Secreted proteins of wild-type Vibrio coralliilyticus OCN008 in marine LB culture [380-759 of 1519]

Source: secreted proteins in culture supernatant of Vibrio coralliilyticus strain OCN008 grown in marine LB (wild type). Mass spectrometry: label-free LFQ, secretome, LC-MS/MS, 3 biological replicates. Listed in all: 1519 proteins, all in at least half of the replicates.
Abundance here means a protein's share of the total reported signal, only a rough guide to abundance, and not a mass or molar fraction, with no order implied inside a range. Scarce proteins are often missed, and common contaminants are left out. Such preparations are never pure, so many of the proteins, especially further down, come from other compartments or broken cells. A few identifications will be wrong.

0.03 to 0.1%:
- Large ribosomal subunit protein uL29 (rpmC)
- Small ribosomal subunit protein uS9 (rpsI)
- UPI0001B949C2
- 50S ribosomal protein L14 (WP_004745883.1)
- iron donor protein CyaY (WP_006957334.1)
- chemotaxis protein CheV (WP_006957415.1)
- flagellar basal body rod protein FlgB (WP_006957417.1)
- peptide deformylase (WP_006957514.1)
- non-heme ferritin (WP_006957548.1)
- pyridoxine 5-phosphate synthase (WP_006957789.1)
- transcriptional regulator LeuO (WP_006957822.1)
- YajG family lipoprotein (WP_006957954.1)
- ubiquinol-cytochrome c reductase iron-sulfur subunit (WP_006958025.1)
- ABC transporter substrate-binding protein (WP_006958092.1)
- 3-methyl-2-oxobutanoate hydroxymethyltransferase (WP_006958115.1)
- formate C-acetyltransferase (WP_006959046.1)
- nucleotide 5-monophosphate nucleosidase PpnN (WP_006959551.1)
- CBS domain-containing protein (WP_006959761.1)
- STAS domain-containing protein (WP_006959923.1)
- HDOD domain-containing protein (WP_006959982.1)
- ribose ABC transporter substrate-binding protein RbsB (WP_006960604.1)
- DUF3069 domain-containing protein (WP_006960986.1)
- phasin family protein (WP_006961111.1)
- S-(hydroxymethyl)glutathione dehydrogenase/class III alcohol dehydrogenase (WP_006961299.1)
- RNA chaperone ProQ (WP_006962136.1)
- elongation factor P-like protein YeiP (WP_006962727.1)
- ATP-dependent Clp protease ATP-binding subunit ClpA (WP_006962878.1)
- cysteine--tRNA ligase (WP_006962923.1)
- uridine kinase (WP_006962998.1)
- 3-deoxy-8-phosphooctulonate synthase (WP_006963097.1)
- ribose-phosphate pyrophosphokinase (WP_006963105.1)
- redox-regulated ATPase YchF (WP_006963107.1)
- 50S ribosomal protein L22 (WP_006963216.1)
- branched-chain-amino-acid transaminase (WP_019273987.1)
- aminopeptidase PepB (WP_019274077.1)
- choline ABC transporter substrate-binding protein (WP_019274370.1)
- 50S ribosome-binding protein YggL (WP_019274577.1)
- succinylglutamate desuccinylase (WP_019275859.1)
- methyltransferase (WP_019276393.1)
- acetyl-CoA carboxylase carboxyl transferase subunit alpha (WP_019276455.1)
- Hsp33 family molecular chaperone HslO (WP_019276608.1)
- alanine--glyoxylate aminotransferase family protein (WP_019277290.1)
- YebC/PmpR family DNA-binding transcriptional regulator (WP_019277412.1)
- acetyl-CoA carboxylase, carboxyltransferase subunit beta (WP_019277831.1)
- tol-pal system protein YbgF (WP_021454996.1)
- mannose-6-phosphate isomerase, class I (WP_021455012.1)
- CoA-acylating methylmalonate-semialdehyde dehydrogenase (WP_021455129.1)
- aspartate carbamoyltransferase (WP_021455220.1)
- hypothetical protein (WP_021455234.1)
- hypothetical protein (WP_021455351.1)
- Dabb family protein (WP_021455366.1)
- phosphoglucosamine mutase (WP_021455779.1)
- hypothetical protein (WP_021456129.1)
- threonine synthase (WP_021456352.1)
- sigma factor-binding protein Crl (WP_021456408.1)
- homogentisate 1,2-dioxygenase (WP_021456427.1)
- asparagine synthase B (WP_021456476.1)
- (2E,6E)-farnesyl diphosphate synthase (WP_021456493.1)
- insulinase family protein (WP_021456505.1)
- ATP-dependent RNA helicase HrpA (WP_021456625.1)
- glucose-6-phosphate dehydrogenase (WP_021456738.1)
- DUF2066 domain-containing protein (WP_021456869.1)
- lactoylglutathione lyase (WP_021456879.1)
- hypothetical protein (WP_021456935.1)
- ABC transporter substrate-binding protein (WP_021456976.1)
- endopeptidase La (WP_021457152.1)
- NAD-dependent protein deacylase (WP_021457234.1)
- glycosyltransferase family 4 protein (WP_021457286.1)
- cell division protein ZapB (WP_021457293.1)
- malic enzyme-like NAD(P)-binding protein (WP_021457294.1)
- glycosyl hydrolase family 65 protein (WP_021457424.1)
- AAA family ATPase (WP_021457432.1)
- N-acetylglucosamine kinase (WP_021457556.1)
- cell division protein ZipA (WP_021457652.1)
- hypothetical protein (WP_021457687.1)
- aerolysin family beta-barrel pore-forming toxin (WP_021457709.1)
- 1-pyrroline-5-carboxylate dehydrogenase (WP_021457744.1)
- NAD-dependent epimerase/dehydratase family protein (WP_021457879.1)
- Dyp-type peroxidase (WP_021457998.1)
- class 1a ribonucleoside-diphosphate reductase subunit alpha (WP_021458047.1)
- TonB-dependent receptor (WP_021458053.1)
- sugar O-acetyltransferase (WP_021458209.1)
- histidine--tRNA ligase (WP_021458442.1)
- FAD-dependent 2-octaprenylphenol hydroxylase (WP_021458494.1)
- assimilatory sulfite reductase (NADPH) flavoprotein subunit (WP_021458506.1)
- class I SAM-dependent methyltransferase (WP_021458521.1)
- gamma carbonic anhydrase family protein (WP_021458655.1)
- Tol-Pal system beta propeller repeat protein TolB (WP_031342152.1)
- ribonuclease E (WP_031342317.1)
- recombinase RecA (WP_031343405.1)
- 4-hydroxy-tetrahydrodipicolinate reductase (WP_038163492.1)
- UDP-N-acetylglucosamine 1-carboxyvinyltransferase (WP_095562139.1)
- peptide chain release factor 2 (WP_096000866.1)
- assimilatory sulfite reductase (NADPH) hemoprotein subunit (WP_165579439.1)
- YicC family protein (WP_165579458.1)
- adenosine deaminase (WP_165579465.1)
- preprotein translocase subunit SecA (WP_165579526.1)
- ATP phosphoribosyltransferase (WP_165579560.1)
- FAD-binding protein (WP_165579630.1)
- ricin-type beta-trefoil lectin domain protein (WP_165579690.1)
- malate synthase A (WP_165579820.1)

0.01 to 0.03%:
- UPI000390B449
- 30S ribosomal protein S10 (WP_001181007.1)
- 50S ribosomal protein L5 (WP_004745887.1)
- Trm112 family protein (WP_006075338.1)
- 6-phosphofructokinase (WP_006957135.1)
- tryptophan--tRNA ligase (WP_006957143.1)
- ribulose-phosphate 3-epimerase (WP_006957145.1)
- shikimate kinase AroK (WP_006957155.1)
- RidA family protein (WP_006957166.1)
- guanylate kinase (WP_006957183.1)
- DNA-directed RNA polymerase subunit omega (WP_006957184.1)
- D-aminoacyl-tRNA deacylase (WP_006957227.1)
- hydroxymethylbilane synthase (WP_006957337.1)
- lipoyl synthase (WP_006957350.1)
- zinc ribbon-containing protein (WP_006957362.1)
- molecular chaperone HtpG (WP_006957390.1)
- flagellar basal-body rod protein FlgG (WP_006957422.1)
- DNA polymerase III subunit beta (WP_006957468.1)
- bifunctional D-glycero-beta-D-manno-heptose-7-phosphate kinase/D-glycero-beta-D-manno-heptose 1-phosphate adenylyltransferase HldE (WP_006957771.1)
- translation elongation factor 4 (WP_006957794.1)
- succinate dehydrogenase assembly factor 2 (WP_006957800.1)
- YecA family protein (WP_006957806.1)
- phosphoglycerate dehydrogenase (WP_006957810.1)
- 30S ribosomal protein S2 (WP_006957912.1)
- thymidine phosphorylase (WP_006957970.1)
- cell division protein FtsZ (WP_006957992.1)
- 16S rRNA (cytosine(1402)-N(4))-methyltransferase RsmH (WP_006958012.1)
- tyrosine--tRNA ligase (WP_006958077.1)
- RNA polymerase-binding protein DksA (WP_006958112.1)
- RNA polymerase sigma factor RpoD (WP_006958179.1)
- 50S ribosomal protein L21 (WP_006958203.1)
- inorganic diphosphatase (WP_006958318.1)
- bacterioferritin (WP_006958356.1)
- MipA/OmpV family protein (WP_006959052.1)
- SpoVR family protein (WP_006959055.1)
- purine nucleoside phosphoramidase (WP_006959079.1)
- pyruvate kinase (WP_006959264.1)
- aspartate-semialdehyde dehydrogenase (WP_006959466.1)
- beta-ketoacyl-ACP synthase I (WP_006959468.1)
- YfcL family protein (WP_006959471.1)
- chemotaxis protein (WP_006959667.1)
- DUF1904 domain-containing protein (WP_006959754.1)
- response regulator (WP_006959910.1)
- Lpp/OprI family alanine-zipper lipoprotein (WP_006960232.1)
- cytidine/deoxycytidylate deaminase family protein (WP_006960656.1)
- GFA family protein (WP_006960932.1)
- GNAT family N-acetyltransferase (WP_006960936.1)
- hypothetical protein (WP_006960975.1)
- HlyU family transcriptional regulator (WP_006960992.1)
- response regulator transcription factor (WP_006960996.1)
- D-alanine--D-alanine ligase (WP_006961005.1)
- dihydroorotase (WP_006961262.1)
- serine hydroxymethyltransferase (WP_006961444.1)
- ABC transporter substrate-binding protein (WP_006961505.1)
- YHS domain-containing (seleno)protein (WP_006961785.1)
- DUF2058 domain-containing protein (WP_006961977.1)
- thiopurine S-methyltransferase (WP_006962023.1)
- type VI secretion system baseplate subunit TssK (WP_006962077.1)
- GAF domain-containing protein (WP_006962135.1)
- cytochrome-c oxidase, cbb3-type subunit III (WP_006962261.1)
- substrate-binding domain-containing protein (WP_006962325.1)
- saccharopine dehydrogenase family protein (WP_006962502.1)
- 50S ribosomal protein L25 (WP_006962536.1)
- integration host factor subunit alpha (WP_006962729.1)
- cystathionine beta-lyase (WP_006962751.1)
- bifunctional phosphoribosyl-AMP cyclohydrolase/phosphoribosyl-ATP diphosphatase HisIE (WP_006962772.1)
- exodeoxyribonuclease III (WP_006962815.1)
- cold shock domain-containing protein CspD (WP_006962882.1)
- CBS domain-containing protein (WP_006963008.1)
- molybdenum cofactor biosynthesis protein B (WP_006963014.1)
- peptide chain release factor 1 (WP_006963101.1)
- PhoH family protein (WP_006963132.1)
- aspartate carbamoyltransferase regulatory subunit (WP_006963135.1)
- transcriptional regulator ArgR (WP_006963138.1)
- chemotaxis protein CheX (WP_006963190.1)
- sulfate adenylyltransferase subunit CysN (WP_006963193.1)
- 50S ribosomal protein L30 (WP_006963207.1)
- 50S ribosomal protein L18 (WP_006963209.1)
- arginine repressor (WP_006963259.1)
- serine O-acetyltransferase (WP_006963300.1)
- DNA-binding transcriptional regulator CytR (WP_006963339.1)
- YaeP family protein (WP_008081084.1)
- IscS subfamily cysteine desulfurase (WP_019274075.1)
- tRNA guanosine(34) transglycosylase Tgt (WP_019274130.1)
- molecular chaperone DnaJ (WP_019274189.1)
- phospholipid-binding protein MlaC (WP_019274205.1)
- autoinducer 2-binding periplasmic protein LuxP (WP_019275431.1)
- uracil phosphoribosyltransferase (WP_019275559.1)
- succinate dehydrogenase flavoprotein subunit (WP_019275577.1)
- UDP-N-acetyl-D-mannosamine dehydrogenase VpsB (WP_019276017.1)
- hypothetical protein (WP_019276071.1)
- pyruvate dehydrogenase (acetyl-transferring) E1 component subunit alpha (WP_019276214.1)
- FAD-binding protein (WP_019276216.1)
- electron transfer flavoprotein subunit beta/FixA family protein (WP_019276217.1)
- 3(2),5-bisphosphate nucleotidase CysQ (WP_019276594.1)
- phosphoribulokinase (WP_019276788.1)
- 3-deoxy-7-phosphoheptulonate synthase (WP_019276935.1)
- argininosuccinate synthase (WP_019276996.1)
- HI1450 family dsDNA-mimic protein (WP_019277053.1)
- lamin tail domain-containing protein (WP_019277208.1)
- glutathione synthase (WP_019277263.1)
- NUDIX hydrolase (WP_019277422.1)
- GatB/YqeY domain-containing protein (WP_019277505.1)
- dihydroneopterin aldolase (WP_019277509.1)
- nucleotide sugar dehydrogenase (WP_019277574.1)
- 50S ribosomal protein L31 (WP_019277580.1)
- chemotaxis response regulator CheY (WP_019277848.1)
- bifunctional methylenetetrahydrofolate dehydrogenase/methenyltetrahydrofolate cyclohydrolase FolD (WP_019277867.1)
- outer membrane lipoprotein chaperone LolA (WP_019277901.1)
- 1,4-dihydroxy-2-naphthoyl-CoA synthase (WP_019277945.1)
- two component system response regulator (WP_019277991.1)
- inorganic triphosphatase (WP_019278033.1)
- phosphoglycolate phosphatase (WP_019278104.1)
- bifunctional acetaldehyde-CoA/alcohol dehydrogenase (WP_021454937.1)
- D-hexose-6-phosphate mutarotase (WP_021454949.1)
- type I DNA topoisomerase (WP_021454958.1)
- L-threonine dehydrogenase (WP_021455056.1)
- glycosyl hydrolase family 18 protein (WP_021455083.1)
- low-specificity L-threonine aldolase (WP_021455085.1)
- acetyl-CoA C-acyltransferase (WP_021455128.1)
- alpha/beta hydrolase YcfP (WP_021455149.1)
- 3-deoxy-manno-octulosonate cytidylyltransferase (WP_021455159.1)
- lipid A deacylase LpxR family protein (WP_021455162.1)
- sulfate adenylyltransferase subunit CysD (WP_021455192.1)
- amidohydrolase (WP_021455203.1)
- YciI family protein (WP_021455264.1)
- 4-alpha-glucanotransferase (WP_021455285.1)
- DUF1244 domain-containing protein (WP_021455340.1)
- hypothetical protein (WP_021455350.1)
- exoribonuclease II (WP_021455389.1)
- SPOR domain-containing protein (WP_021455437.1)
- FAD-dependent oxidoreductase (WP_021455538.1)
- hypothetical protein (WP_021455693.1)
- FAD-dependent oxidoreductase (WP_021455791.1)
- hypothetical protein (WP_021455795.1)
- pullulanase-type alpha-1,6-glucosidase (WP_021455822.1)
- PLP-dependent aminotransferase family protein (WP_021455827.1)
- ketoacyl-ACP synthase III (WP_021455892.1)
- YdcF family protein (WP_021455974.1)
- YtfJ family protein (WP_021456079.1)
- thiamine ABC transporter substrate binding subunit (WP_021456085.1)
- metalloprotease PmbA (WP_021456088.1)
- UTP--glucose-1-phosphate uridylyltransferase GalU (WP_021456092.1)
- N-acetylmuramidase family protein (WP_021456121.1)
- hypothetical protein (WP_021456283.1)
- hypothetical protein (WP_021456290.1)
- hypothetical protein (WP_021456293.1)
- putative 4-hydroxy-4-methyl-2-oxoglutarate aldolase (WP_021456349.1)
- 5-methylthioadenosine/S-adenosylhomocysteine nucleosidase (WP_021456356.1)
- NADP(H)-dependent aldo-keto reductase (WP_021456362.1)
- thymidylate synthase (WP_021456364.1)
- proline--tRNA ligase (WP_021456382.1)
- acyl-ACP--UDP-N-acetylglucosamine O-acyltransferase (WP_021456394.1)
- glutamate-5-semialdehyde dehydrogenase (WP_021456407.1)
- sporulation protein (WP_021456413.1)
- M20/M25/M40 family metallo-hydrolase (WP_021456428.1)
- ROK family protein (WP_021456478.1)
- alpha/beta fold hydrolase (WP_021456482.1)
- replication initiation negative regulator SeqA (WP_021456483.1)
- Nif3-like dinuclear metal center hexameric protein (WP_021456485.1)
- tRNA uracil 4-sulfurtransferase ThiI (WP_021456494.1)
- hypothetical protein (WP_021456523.1)
- phosphoribosylformylglycinamidine synthase (WP_021456561.1)
- bifunctional indole-3-glycerol-phosphate synthase TrpC/phosphoribosylanthranilate isomerase TrpF (WP_021456622.1)
- tryptophan synthase subunit alpha (WP_021456623.1)
- methionine synthase (WP_021456656.1)
- arginine deiminase (WP_021456666.1)
- RNA polymerase-associated protein RapA (WP_021456674.1)
- PTS mannitol transporter subunit IICBA (WP_021456703.1)
- M14 family metallocarboxypeptidase (WP_021456752.1)
- OmpA family protein (WP_021456792.1)
- arsenate reductase (glutaredoxin) (WP_021456872.1)
- DNA topoisomerase (ATP-hydrolyzing) subunit B (WP_021456896.1)
- glycine--tRNA ligase subunit beta (WP_021456899.1)
- DUF2860 domain-containing protein (WP_021456909.1)
- methionyl-tRNA formyltransferase (WP_021456915.1)
- S9 family peptidase (WP_021456932.1)
- co-chaperone YbbN (WP_021457026.1)
- CBS domain-containing protein (WP_021457030.1)
- porin (WP_021457041.1)
- DUF2057 domain-containing protein (WP_021457042.1)
- phosphoglucomutase/phosphomannomutase family protein (WP_021457073.1)
- ammonia-dependent NAD(+) synthetase (WP_021457179.1)
- YaeQ family protein (WP_021457193.1)
- succinate dehydrogenase/fumarate reductase iron-sulfur subunit (WP_021457301.1)
- fumarate reductase (quinol) flavoprotein subunit (WP_021457302.1)
- type VI secretion system-associated FHA domain protein TagH (WP_021457349.1)
- type VI secretion system baseplate subunit TssK (WP_021457350.1)
- DSD1 family PLP-dependent enzyme (WP_021457378.1)
- anti-phage dCTP deaminase (WP_021457410.1)
- exodeoxyribonuclease I (WP_021457479.1)
- nucleoside triphosphate pyrophosphohydrolase family protein (WP_021457492.1)
- class I poly(R)-hydroxyalkanoic acid synthase (WP_021457597.1)
- PEGA domain-containing protein (WP_021457741.1)
- bifunctional proline dehydrogenase/L-glutamate gamma-semialdehyde dehydrogenase PutA (WP_021457743.1)
- glucosamine-6-phosphate deaminase (WP_021457755.1)
- oligoribonuclease (WP_021457817.1)
- M9 family metallopeptidase (WP_021457863.1)
- collagenase (WP_021457865.1)
- DUF523 and DUF1722 domain-containing protein (WP_021457875.1)
- ADP-glyceromanno-heptose 6-epimerase (WP_021457883.1)
- phospho-sugar mutase (WP_021457921.1)
- aldo/keto reductase family oxidoreductase (WP_021457936.1)
- DNA topoisomerase IV subunit A (WP_021457947.1)
- glutamine-hydrolyzing carbamoyl-phosphate synthase small subunit (WP_021457956.1)
- 8-oxo-dGTP diphosphatase MutT (WP_021457958.1)
- YceH family protein (WP_021458029.1)
- GAF domain-containing protein (WP_021458061.1)
- sulfurtransferase (WP_021458159.1)
- type VI secretion system ImpA family N-terminal domain-containing protein (WP_021458174.1)
- methylisocitrate lyase (WP_021458178.1)
- 2-methylcitrate synthase (WP_021458179.1)
- MoxR family ATPase (WP_021458217.1)
- OmpA family protein (WP_021458263.1)
- DUF2750 domain-containing protein (WP_021458264.1)
- signal recognition particle protein (WP_021458280.1)
- orotate phosphoribosyltransferase (WP_021458310.1)
- 23S rRNA pseudouridine(1911/1915/1917) synthase RluD (WP_021458319.1)
- cell envelope integrity protein TolA (WP_021458348.1)
- two-component system response regulator OmpR (WP_021458359.1)
- 3-isopropylmalate dehydrogenase (WP_021458390.1)
- 2-isopropylmalate synthase (WP_021458391.1)
- hypothetical protein (WP_021458403.1)
- alkene reductase (WP_021458419.1)
- redoxin family protein (WP_021458431.1)
- XTP/dITP diphosphatase (WP_021458446.1)
- sodium-extruding oxaloacetate decarboxylase subunit alpha (WP_021458467.1)
- tRNA-modifying protein YgfZ (WP_021458491.1)
- hypothetical protein (WP_021458502.1)
- tRNA dihydrouridine(20/20a) synthase DusA (WP_021458504.1)
- bifunctional tetrahydrofolate synthase/dihydrofolate synthase (WP_021458534.1)
- amidophosphoribosyltransferase (WP_021458536.1)
- CTP synthase (WP_021458603.1)
- L-threonylcarbamoyladenylate synthase (WP_021458650.1)
- oxygen-dependent coproporphyrinogen oxidase (WP_021458651.1)
- META domain-containing protein (WP_021458688.1)
- metalloprotease TldD (WP_021458698.1)
- DUF1481 domain-containing protein (WP_029236221.1)
- 3-oxoacyl-ACP reductase FabG (WP_029236328.1)
- tRNA (cytosine(32)/uridine(32)-2-O)-methyltransferase TrmJ (WP_031342476.1)
- OmpH family outer membrane protein (WP_031342715.1)
- aspartate carbamoyltransferase (WP_031342802.1)
- SGNH/GDSL hydrolase family protein (WP_031343161.1)
- transporter substrate-binding domain-containing protein (WP_031343191.1)
- ribosome maturation factor RimM (WP_031343344.1)
- glutamate--cysteine ligase (WP_031343374.1)
- NAD(P)H-flavin reductase (WP_043006652.1)
- NAD-dependent malic enzyme (WP_043007616.1)
- ribonuclease R (WP_064488778.1)
- acetate/propionate family kinase (WP_065741967.1)
- signal recognition particle-docking protein FtsY (WP_095573291.1)
- Si-specific NAD(P)(+) transhydrogenase (WP_095666192.1)
- phosphoribosylformylglycinamidine cyclo-ligase (WP_165579412.1)
- exodeoxyribonuclease V subunit alpha (WP_165579420.1)
- energy-dependent translational throttle protein EttA (WP_165579429.1)
- O-succinylhomoserine (thiol)-lyase (WP_165579451.1)
- DNA polymerase I (WP_165579475.1)
- gamma-glutamyltransferase (WP_165579482.1)
- acetylglutamate kinase (WP_165579491.1)
- UDP-N-acetylmuramate:L-alanyl-gamma-D-glutamyl-meso-diaminopimelate ligase (WP_165579496.1)
- penicillin-binding protein activator (WP_165579522.1)
- Ig-like domain-containing protein (WP_165579530.1)
- imidazolonepropionase (WP_165579657.1)
- DUF2797 domain-containing protein (WP_165579671.1)
- chemotaxis response regulator protein-glutamate methylesterase (WP_165579703.1)
- enoyl-CoA hydratase/isomerase family protein (WP_165579733.1)
- cupin domain-containing protein (WP_165579744.1)
- D-2-hydroxyacid dehydrogenase family protein (WP_165579756.1)
- retention module-containing protein (WP_165579768.1)
- hypothetical protein (WP_165579784.1)
- AHH domain-containing protein (WP_165579824.1)
- GyrI-like domain-containing protein (WP_165579839.1)
- NAD(P)/FAD-dependent oxidoreductase (WP_165579850.1)
- MalM family protein (WP_165579867.1)
- extracellular solute-binding protein (WP_165579903.1)
- type VI secretion system ATPase TssH (WP_165579905.1)
- conjugal transfer protein TraF (WP_165579916.1)
- TonB-dependent hemoglobin/transferrin/lactoferrin family receptor (WP_165579920.1)
- substrate-binding domain-containing protein (WP_242704139.1)